## PRR15L (Proline-rich protein 15-like protein) in Homo sapiens [Q9BU68]

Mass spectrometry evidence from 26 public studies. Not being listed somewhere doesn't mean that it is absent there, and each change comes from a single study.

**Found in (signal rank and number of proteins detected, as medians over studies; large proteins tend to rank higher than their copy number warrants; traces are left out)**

metastatic pancreatic ductal adenocarcinoma tumor [rank 1900 of 7000 (1 study)]
intestine [rank 1200 of 2200 (1 study)]
jejunal enterocytes [rank 2500 of 6200 (1 study)]
intestinal organoid monolayers (Homo sapiens with microbial community) [rank 2600 of 6300 (1 study)]
jejunal mucosa [rank 2800 of 6400 (1 study)]
Caco-2 cells [rank 2800 of 4900 (2 studies, 2500 to 3100)]
colon organoids [rank 3600 of 7400 (1 study)]
DLD-1 cells [rank 3700 of 7800 (4 studies, 2900 to 6400)]
intestinal epithelial cell monolayers [rank 3300 of 5500 (1 study)]
Caco-2 cells (Homo sapiens with Severe acute respiratory syndrome coronavirus 2) [rank 3000 of 4500 (1 study)]
LS180 cells [rank 5200 of 11000 (1 study)]
enteroids [rank 4000 of 6300 (1 study)]
jejunal enteroids [rank 4200 of 6700 (1 study)]
colon goblet cells [rank 4400 of 6800 (1 study)]
MDA-MB-468 cells [rank 5800 of 11000 (1 study)]
gastric cancer cell lines [rank 5000 of 7500 (1 study)]
prostate cancer cells [rank 6700 of 9600 (1 study)]
colorectal tumor [rank 7000 of 10000 (1 study)]

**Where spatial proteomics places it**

nucleus [NCI-H1568 cells]

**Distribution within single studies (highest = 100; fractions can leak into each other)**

HCC1419 cells 100, MCF7 cells 50, HCC1143 cells 42, T47D cells 38, down to MDA-MB-157 cells 22
HCC1599 cells 100, SUM185PE cells 76, MDA-MB-453 cells 73, HCC1937 cells 61, down to BT-549 cells 23

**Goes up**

22Rv1 prostate cancer cells vs benign RWPE-1 cells, both in MEM [human 22Rv1 prostate cancer cells vs human RWPE-1 benign prostate epithelial cells]: quantified only in 22Rv1 (n=3)
gefitinib (48 h) vs untreated, both with control siRNA [human A431 epidermoid carcinoma cells]: 1.7-fold (n=3)
gefitinib (48 h) vs untreated, both with BCL6 siRNA [human A431 epidermoid carcinoma cells]: 1.8-fold (n=3)
20 µM E2 vs untreated [human BT474 breast cancer cells]: 1.9-fold (n=4)
differentiated cells vs stem cells [differentiated epithelial cells of human colon organoids grown in vitro vs stem cells of human colon organoids grown in vitro]: 2.2-fold (n=3)
basal-out suspension culture vs Matrigel culture, both in differentiation medium for 6 days [human jejunal enteroids derived from adult stem cells]: 2.8-fold (n=4)
apical-out suspension culture vs Matrigel culture, both in differentiation medium for 6 days [human jejunal enteroids derived from adult stem cells]: 4.5-fold (n=4)
LNCaP prostate cancer cells vs benign RWPE-1 cells, both in MEM [human LNCaP prostate cancer cells vs human RWPE-1 benign prostate epithelial cells]: quantified only in LNCaP (n=3)
10 nM R1881 vs ethanol vehicle [human LNCaP cells grown in charcoal-stripped serum medium]: 1.6-fold (n=3)
day 59 duct-like organoids vs day 13 pancreatic progenitors [pancreatic cells differentiated in vitro from human embryonic stem cell line HUES8]: 2.1-fold (n=3)

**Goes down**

ancestral SARS-CoV-2 (7 days) vs UV-inactivated ancestral virus [human Calu-3 lung adenocarcinoma cells]: 1.5-fold (n=3)
ancestral SARS-CoV-2 (7 days) vs not infected [human Calu-3 lung adenocarcinoma cells]: 1.8-fold (n=3)
alpha variant SARS-CoV-2 (7 days) vs not infected [human Calu-3 lung adenocarcinoma cells]: 2-fold (n=3)
live pathobiont cocktail (24 h) vs no treatment [preterm infant-derived intestinal epithelial organoid monolayers]: 1.8-fold (n=3)
10-fold excess cysteine vs complete medium (24 h) [human SKBR3 cells]: 1.6-fold (n=3)

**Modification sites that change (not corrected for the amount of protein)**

S73 phosphorylation (Q9BU68): MRTX1257 (24 h) vs DMSO [human SW837 colorectal cancer cells]: 2-fold higher (n=4)